## Tb927.3.3820 (hypothetical protein, conserved), Trypanosoma brucei

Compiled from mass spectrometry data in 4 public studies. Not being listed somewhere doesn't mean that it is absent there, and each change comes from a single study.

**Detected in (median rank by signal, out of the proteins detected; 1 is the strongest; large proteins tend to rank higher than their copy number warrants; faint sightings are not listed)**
• cultured cells; no. 1100 of 3600 (3 studies, 630 to 1600)
• bloodstream form; no. 1800 of 3900 (1 study)

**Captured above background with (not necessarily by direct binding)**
• streptavidin pull-downs from Trypanosoma brucei bloodstream forms | CARP3-BirA* proximity labelling vs control | quantified only in CARP3-BirA* (n=3)